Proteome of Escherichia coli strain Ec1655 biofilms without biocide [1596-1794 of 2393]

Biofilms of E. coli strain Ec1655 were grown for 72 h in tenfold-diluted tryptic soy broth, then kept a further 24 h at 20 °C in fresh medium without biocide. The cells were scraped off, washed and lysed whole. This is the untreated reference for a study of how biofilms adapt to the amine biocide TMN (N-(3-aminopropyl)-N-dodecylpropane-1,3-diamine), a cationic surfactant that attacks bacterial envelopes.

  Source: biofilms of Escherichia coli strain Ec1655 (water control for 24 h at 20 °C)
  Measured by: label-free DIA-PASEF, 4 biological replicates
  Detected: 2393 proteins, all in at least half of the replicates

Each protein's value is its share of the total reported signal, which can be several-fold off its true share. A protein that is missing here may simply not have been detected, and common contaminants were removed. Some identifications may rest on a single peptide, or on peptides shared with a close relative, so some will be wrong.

Rank,Gene name,Protein id,Protein,Abundance (ppm),Detected in
1596,exbB,P0ABU7,Biopolymer transport protein ExbB,41,4/4
1597,yhdP,P46474,Intermembrane phospholipid transporter YhdP,41,4/4
1598,mltB,P41052,Membrane-bound lytic murein transglycosylase B,41,4/4
1599,fecA,P13036,Fe(3+) dicitrate transport protein FecA,41,4/4
1600,degS,P0AEE3,Serine endoprotease DegS,41,4/4
1601,rsmE,P0AGL7,Ribosomal RNA small subunit methyltransferase E,41,4/4
1602,wecB,P27828,UDP-N-acetylglucosamine 2-epimerase,41,4/4
1603,ampH,P0AD70,D-alanyl-D-alanine-carboxypeptidase/endopeptidase AmpH,41,4/4
1604,ddpX,P77790,D-alanyl-D-alanine dipeptidase,41,4/4
1605,napC,P0ABL5,Cytochrome c-type protein NapC,41,4/4
1606,recD,P04993,RecBCD enzyme subunit RecD,40,4/4
1607,xylB,P09099,Xylulose kinase,40,4/4
1608,yccS,P75870,Inner membrane protein YccS,40,4/4
1609,prlF,P15373,Antitoxin PrlF,40,4/4
1610,pldA,P0A921,Phospholipase A1,40,4/4
1611,galS,P25748,HTH-type transcriptional regulator GalS,40,4/4
1612,ydgD,P76176,Uncharacterized serine protease YdgD,40,4/4
1613,ybhB,P12994,UPF0098 protein YbhB,40,4/4
1614,lsrD,P0AFS1,Autoinducer 2 import system permease protein LsrD,40,4/4
1615,ftsK,P46889,DNA translocase FtsK,40,4/4
1616,hybD,P37182,Hydrogenase 2 maturation protease,40,4/4
1617,glsA2,P0A6W0,Glutaminase 2,40,4/4
1618,ftsP,P26648,Cell division protein FtsP,40,3/4
1619,mdtE,P37636,Multidrug resistance protein MdtE,40,4/4
1620,glnL,P0AFB5,Sensory histidine kinase/phosphatase NtrB,39,4/4
1621,paoB,P77324,Aldehyde oxidoreductase FAD-binding subunit PaoB,39,4/4
1622,sapD,P0AAH4,Putrescine export system ATP-binding protein SapD,39,4/4
1623,ldcC,P52095,Constitutive lysine decarboxylase,39,4/4
1624,hemH,P23871,Ferrochelatase,39,4/4
1625,uxaA,P42604,Altronate dehydratase,39,4/4
1626,ybbA,P0A9T8,Uncharacterized ABC transporter ATP-binding protein YbbA,39,4/4
1627,mltA,P0A935,Membrane-bound lytic murein transglycosylase A,39,4/4
1628,fdhE,P13024,Protein FdhE,39,4/4
1629,nth,P0AB83,Endonuclease III,39,4/4
1630,ygeX,P66899,Diaminopropionate ammonia-lyase,39,4/4
1631,trmH,P0AGJ2,tRNA (guanosine(18)-2'-O)-methyltransferase,39,4/4
1632,nuoM,P0AFE8,NADH-quinone oxidoreductase subunit M,39,3/4
1633,phoU,P0A9K7,Phosphate-specific transport system accessory protein PhoU,39,4/4
1634,hexR,P46118,HTH-type transcriptional regulator HexR,39,4/4
1635,priA,P17888,Replication restart protein PriA,39,4/4
1636,yigL,P27848,Pyridoxal phosphate phosphatase YigL,39,4/4
1637,flgK,P33235,Flagellar hook-associated protein 1,38,4/4
1638,uidR,P0ACT6,HTH-type transcriptional regulator UidR,38,4/4
1639,eptC,P0CB39,Phosphoethanolamine transferase EptC,38,4/4
1640,nhoA,P77567,Arylamine N-acetyltransferase,38,4/4
1641,mgtA,P0ABB8,"Magnesium-transporting ATPase, P-type 1",38,4/4
1642,ybbJ,P0AAS3,Inner membrane protein YbbJ,38,4/4
1643,yeiE,P0ACR4,Uncharacterized HTH-type transcriptional regulator YeiE,38,4/4
1644,lapB,P0AB58,Lipopolysaccharide assembly protein B,38,4/4
1645,waaB,P27127,"Lipopolysaccharide 1,6-galactosyltransferase",38,4/4
1646,hsdR,P08956,Type I restriction enzyme EcoKI endonuclease subunit,38,4/4
1647,arnB,P77690,UDP-4-amino-4-deoxy-L-arabinose--oxoglutarate aminotransferase,38,4/4
1648,glcE,P52073,Glycolate oxidase subunit GlcE,38,4/4
1649,yiaG,P0A9V5,Uncharacterized HTH-type transcriptional regulator YiaG,38,4/4
1650,tag,P05100,DNA-3-methyladenine glycosylase 1,37,4/4
1651,nnr,P31806,Bifunctional NAD(P)H-hydrate repair enzyme Nnr,37,4/4
1652,kptA,P39380,RNA 2'-phosphotransferase,37,4/4
1653,zntR,P0ACS5,HTH-type transcriptional regulator ZntR,37,4/4
1654,yhbP,P67762,UPF0306 protein YhbP,37,4/4
1655,ygfX,Q46824,Inner membrane protein YgfX,37,3/4
1656,yciT,P76034,Uncharacterized HTH-type transcriptional regulator YciT,37,4/4
1657,cysA,P16676,Sulfate/thiosulfate import ATP-binding protein CysA,37,4/4
1658,iaaA,P37595,Isoaspartyl peptidase,37,4/4
1659,flgE,P75937,Flagellar hook protein FlgE,36,4/4
1660,waaA,P0AC75,3-deoxy-D-manno-octulosonic acid transferase,36,4/4
1661,fadJ,P77399,Fatty acid oxidation complex subunit alpha,36,4/4
1662,murI,P22634,Glutamate racemase,36,4/4
1663,cysD,P21156,Sulfate adenylyltransferase subunit 2,36,4/4
1664,hybA,P0AAJ8,Hydrogenase-2 operon protein HybA,36,4/4
1665,thiB,P31550,Thiamine-binding periplasmic protein,36,3/4
1666,ebgR,P06846,HTH-type transcriptional regulator EbgR,36,4/4
1667,yajI,P46122,Uncharacterized lipoprotein YajI,36,4/4
1668,trxC,P0AGG4,Thioredoxin 2,36,3/4
1669,ynjH,P76227,Uncharacterized protein YnjH,36,4/4
1670,rlmF,P75782,Ribosomal RNA large subunit methyltransferase F,36,4/4
1671,radA,P24554,DNA repair protein RadA,36,4/4
1672,gltJ,P0AER3,Glutamate/aspartate import permease protein GltJ,36,3/4
1673,trmD,P0A873,tRNA (guanine-N(1)-)-methyltransferase,36,4/4
1674,yehX,P33360,Glycine betaine uptake system ATP-binding protein YehX,35,4/4
1675,yedD,P31063,Uncharacterized lipoprotein YedD,35,4/4
1676,mlrA,P33358,HTH-type transcriptional regulator MlrA,35,4/4
1677,ldcA,P76008,Murein tetrapeptide carboxypeptidase,35,4/4
1678,phnO,P16691,Aminoalkylphosphonate N-acetyltransferase,35,4/4
1679,smrB,P0A8B2,Ribosome rescue factor SmrB,35,4/4
1680,yafV,Q47679,Omega-amidase YafV,35,4/4
1681,pldB,P07000,Lysophospholipase L2,35,4/4
1682,hycF,P16432,Formate hydrogenlyase subunit 6,35,4/4
1683,hflD,P25746,High frequency lysogenization protein HflD,35,3/4
1684,yjjU,P39407,Uncharacterized protein YjjU,35,4/4
1685,ampC,P00811,Beta-lactamase,35,4/4
1686,yqjH,Q46871,NADPH-dependent ferric-chelate reductase,35,4/4
1687,slmA,P0C093,Nucleoid occlusion factor SlmA,35,3/4
1688,ogt,P0AFH0,Methylated-DNA--protein-cysteine methyltransferase,35,4/4
1689,yigI,P0ADP2,Medium/long-chain acyl-CoA thioesterase YigI,35,4/4
1690,yigA,P23305,Uncharacterized protein YigA,35,4/4
1691,yaiW,P77562,Uncharacterized protein YaiW,35,4/4
1692,yciU,P0A8L7,Putative double-stranded DNA mimic protein YciU,35,4/4
1693,puuC,P23883,NADP/NAD-dependent aldehyde dehydrogenase PuuC,35,4/4
1694,fsr,P52067,Fosmidomycin resistance protein,35,4/4
1695,dgcJ,P76237,Probable diguanylate cyclase DgcJ,34,4/4
1696,metB,P00935,Cystathionine gamma-synthase,34,4/4
1697,hycI,P0AEV9,Hydrogenase 3 maturation protease,34,3/4
1698,gcvA,P0A9F6,Glycine cleavage system transcriptional activator,34,4/4
1699,epmA,P0A8N7,Elongation factor P--(R)-beta-lysine ligase,34,4/4
1700,yejA,P33913,Uncharacterized protein YejA,34,4/4
1701,aaeR,P67662,HTH-type transcriptional activator AaeR,34,4/4
1702,cfa,P0A9H7,Cyclopropane-fatty-acyl-phospholipid synthase,34,4/4
1703,btsR,P0AFT5,Transcriptional regulatory protein BtsR,34,4/4
1704,yeiR,P33030,Zinc chaperone YeiR,34,4/4
1705,edd,P0ADF6,Phosphogluconate dehydratase,34,4/4
1706,mutL,P23367,DNA mismatch repair protein MutL,34,4/4
1707,mprA,P0ACR9,Transcriptional repressor MprA,34,3/4
1708,motA,P09348,Motility protein A,34,4/4
1709,tus,P16525,DNA replication terminus site-binding protein,33,4/4
1710,cecR,P0ACU0,HTH-type transcriptional dual regulator CecR,33,4/4
1711,artJ,P30860,ABC transporter arginine-binding protein 1,33,4/4
1712,yhhT,P0AGM0,Putative transport protein YhhT,33,4/4
1713,pcm,P0A7A5,Protein-L-isoaspartate O-methyltransferase,33,4/4
1714,nfi,P68739,Endonuclease V,33,4/4
1715,ygfF,P52037,Uncharacterized oxidoreductase YgfF,33,4/4
1716,yojI,P33941,ABC transporter ATP-binding/permease protein YojI,33,4/4
1717,rna,P21338,Ribonuclease I,33,4/4
1718,yibI,P32108,Uncharacterized protein YibI,33,4/4
1719,waaY,P27240,Lipopolysaccharide core heptose(II) kinase WaaY,33,4/4
1720,nagA,P0AF18,N-acetylglucosamine-6-phosphate deacetylase,33,4/4
1721,purN,P08179,Phosphoribosylglycinamide formyltransferase,33,4/4
1722,rnm,P77766,5'-3' exoribonuclease Rnm,33,4/4
1723,ypeA,P76539,Acetyltransferase YpeA,33,4/4
1724,cytR,P0ACN7,HTH-type transcriptional repressor CytR,33,4/4
1725,hisP,P07109,Histidine/lysine/arginine/ornithine transport ATP-binding protein HisP,33,4/4
1726,yphA,P0AD47,Inner membrane protein YphA,33,4/4
1727,sbcB,P04995,Exodeoxyribonuclease I,33,4/4
1728,rsmD,P0ADX9,Ribosomal RNA small subunit methyltransferase D,33,4/4
1729,nrdD,P28903,Anaerobic ribonucleoside-triphosphate reductase,33,4/4
1730,ydiH,P64476,Uncharacterized protein YdiH,33,3/4
1731,aroM,P0AE28,Protein AroM,32,3/4
1732,paaX,P76086,Transcriptional repressor PaaX,32,4/4
1733,clpP,P0A6G7,ATP-dependent Clp protease proteolytic subunit,32,4/4
1734,nudC,P32664,NAD-capped RNA hydrolase NudC,32,4/4
1735,narP,P31802,Nitrate/nitrite response regulator protein NarP,32,4/4
1736,yibT,Q2M7R5,Uncharacterized protein YibT,32,4/4
1737,ugpC,P10907,sn-glycerol-3-phosphate import ATP-binding protein UgpC,32,4/4
1738,yafD,P0A8U2,UPF0294 protein YafD,32,4/4
1739,cheY,P0AE67,Chemotaxis protein CheY,32,4/4
1740,ynfE,P77374,Putative dimethyl sulfoxide reductase chain YnfE,32,4/4
1741,narX,P0AFA2,Nitrate/nitrite sensor protein NarX,32,4/4
1742,helD,P15038,DNA helicase IV,32,4/4
1743,ybjS,P75821,Uncharacterized protein YbjS,32,4/4
1744,waaQ,P25742,Lipopolysaccharide heptosyltransferase 3,32,4/4
1745,hycG,P16433,Formate hydrogenlyase subunit 7,32,4/4
1746,yjiN,P39385,Uncharacterized protein YjiN,32,4/4
1747,paoC,P77489,Aldehyde oxidoreductase molybdenum-binding subunit PaoC,32,4/4
1748,yjiL,P39383,Uncharacterized protein YjiL,32,4/4
1749,glcD,P0AEP9,Glycolate oxidase subunit GlcD,32,4/4
1750,pspC,P0AFN2,Phage shock protein C,32,4/4
1751,ispE,P62615,4-diphosphocytidyl-2-C-methyl-D-erythritol kinase,31,4/4
1752,fryB,P69808,PTS system fructose-like EIIB component 1,31,4/4
1753,nuoL,P33607,NADH-quinone oxidoreductase subunit L,31,3/4
1754,metN,P30750,Methionine import ATP-binding protein MetN,31,4/4
1755,ygaC,P0AD53,Uncharacterized protein YgaC,31,4/4
1756,trpR,P0A881,Trp operon repressor,31,4/4
1757,comR,P75952,HTH-type transcriptional repressor ComR,31,4/4
1758,narW,P19317,Probable nitrate reductase molybdenum cofactor assembly chaperone NarW,31,4/4
1759,bisC,P20099,Biotin sulfoxide reductase,31,4/4
1760,tusD,P45532,Sulfurtransferase TusD,31,4/4
1761,rssB,P0AEV1,Regulator of RpoS,31,4/4
1762,tolA,P19934,Tol-Pal system protein TolA,31,4/4
1763,rep,P09980,ATP-dependent DNA helicase Rep,31,4/4
1764,clsB,P0AA84,Cardiolipin synthase B,31,4/4
1765,trhO,P24188,tRNA uridine(34) hydroxylase,31,4/4
1766,mrdA,P0AD65,"Peptidoglycan D,D-transpeptidase MrdA",30,4/4
1767,nhaR,P0A9G2,Transcriptional activator protein NhaR,30,4/4
1768,ybiA,P30176,N-glycosidase YbiA,30,4/4
1769,rsmI,P67087,Ribosomal RNA small subunit methyltransferase I,30,4/4
1770,rfbC,P37745,"dTDP-4-dehydrorhamnose 3,5-epimerase",30,4/4
1771,nanK,P45425,N-acetylmannosamine kinase,30,4/4
1772,scpB,P52045,Methylmalonyl-CoA decarboxylase,30,4/4
1773,tonB,P02929,Protein TonB,30,4/4
1774,digH,P64426,Glycosyl hydrolase DigH,30,4/4
1775,truA,P07649,tRNA pseudouridine synthase A,30,4/4
1776,rcsC,P0DMC5,Sensor histidine kinase RcsC,30,4/4
1777,ruvB,P0A812,Holliday junction branch migration complex subunit RuvB,30,4/4
1778,ygjR,P42599,Uncharacterized oxidoreductase YgjR,30,4/4
1779,hemF,P36553,Oxygen-dependent coproporphyrinogen-III oxidase,30,4/4
1780,fhlA,P19323,Formate hydrogenlyase transcriptional activator FhlA,29,3/4
1781,tamB,P39321,Translocation and assembly module subunit TamB,29,4/4
1782,guaD,P76641,Guanine deaminase,29,4/4
1783,tusC,P45531,Protein TusC,29,4/4
1784,hemD,P09126,Uroporphyrinogen-III synthase,29,4/4
1785,msrP,P76342,Protein-methionine-sulfoxide reductase catalytic subunit MsrP,29,4/4
1786,metF,P0AEZ1,"5,10-methylenetetrahydrofolate reductase",29,4/4
1787,ycjF,P0A8R7,UPF0283 membrane protein YcjF,29,4/4
1788,cheZ,P0A9H9,Protein phosphatase CheZ,29,4/4
1789,tatE,P0A843,Sec-independent protein translocase protein TatE,29,3/4
1790,pyrE,P0A7E3,Orotate phosphoribosyltransferase,29,4/4
1791,uppP,P60932,Undecaprenyl-diphosphatase,29,4/4
1792,ydjZ,P76221,TVP38/TMEM64 family inner membrane protein YdjZ,29,4/4
1793,selO,P77649,Protein nucleotidyltransferase SelO,29,4/4
1794,ybcH,P37325,Uncharacterized protein YbcH,29,4/4